== Proteins near tick-borne encephalitis virus NS4B in human HEK293T cells: APEX2 proximity labelling, induced versus uninduced ==

NS4B is a membrane protein of tick-borne encephalitis virus that helps remodel the endoplasmic reticulum during flavivirus infection. HEK293T cells were engineered to express NS4B fused to APEX2 upon doxycycline addition. APEX2 is a peroxidase that, given biotin-phenol and hydrogen peroxide, biotinylates proteins within roughly 20 nanometres of it. Biotinylated proteins were captured on neutravidin beads and compared with captures from uninduced cells given the same labelling treatment.

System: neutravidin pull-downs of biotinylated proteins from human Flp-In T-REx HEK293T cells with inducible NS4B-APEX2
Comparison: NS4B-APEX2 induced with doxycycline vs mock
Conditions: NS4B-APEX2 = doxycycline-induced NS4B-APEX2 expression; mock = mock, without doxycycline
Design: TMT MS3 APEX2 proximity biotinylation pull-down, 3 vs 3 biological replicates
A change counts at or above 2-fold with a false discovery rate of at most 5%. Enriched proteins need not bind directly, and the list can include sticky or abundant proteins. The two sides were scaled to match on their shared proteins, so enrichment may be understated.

Of 348 proteins tested, 18 were enriched.

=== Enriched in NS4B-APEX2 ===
TFG: 4.7×, q=0.0005; KTN1: 4.2×, q=0.0003; UBAP2L: 3.4×, q=0.0005; SPAG9: 3.3×, q=8e-05; EIF4B: 3.1×, q=0.0001; SEC24C: 2.7×, q=8e-05; G3BP1: 2.6×, q=0.003; UBE2J1: 2.6×, q=0.002; GIGYF2: 2.5×, q=0.0002; LRRC59: 2.4×, q=0.002; ANXA7: 2.3×, q=0.001; MARCKS: 2.3×, q=0.005; CANX: 2.2×, q=0.002; SERBP1: 2.2×, q=8e-05; HECTD1: 2.2×, q=0.003; TOR1AIP1: 2.1×, q=0.0005; RANBP2: 2.1×, q=0.0001; LARP1: 2.1×, q=0.002.

Several enriched proteins belong to the early secretory pathway, including TFG and SEC24C at ER exit sites, kinectin (KTN1), calnexin and LRRC59 in the ER membrane, and the ER-anchored ubiquitin-conjugating enzyme UBE2J1. A second group consists of cytoplasmic RNA-binding and stress-granule proteins such as G3BP1, UBAP2L, LARP1, SERBP1 and GIGYF2, which can sit close to ER membranes. These values reflect enrichment by proximity labelling relative to an uninduced background, not how abundant each protein is in the cell.